# ETFDH Electron transfer flavoprotein-ubiquinone oxidoreductase, Canis lupus [F6V7P2]

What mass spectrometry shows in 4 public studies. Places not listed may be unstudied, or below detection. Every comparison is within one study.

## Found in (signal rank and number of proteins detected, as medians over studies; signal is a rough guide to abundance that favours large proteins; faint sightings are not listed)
  MDCK cells (Canis lupus familiaris with Influenza A virus) [#360 of 1300 (1 study)]
  SI-6 cells (Canis lupus familiaris with Influenza A virus) [#370 of 1300 (1 study)]
  mammary tumor [#750 of 2000 (1 study)]
  endothelial colony-forming cells [#2100 of 7200 (1 study)]

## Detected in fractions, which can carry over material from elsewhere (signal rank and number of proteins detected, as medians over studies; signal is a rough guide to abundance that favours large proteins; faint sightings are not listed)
  cecum, mucus [#590 of 2700 (1 study)]
  distal colon, mucus [#730 of 3600 (1 study)]
  proximal colon, mucus [#760 of 3200 (1 study)]
  jejunum, mucus [#870 of 3500 (1 study)]
  duodenum, mucus [#860 of 3300 (1 study)]
  ileum, mucus [#880 of 3100 (1 study)]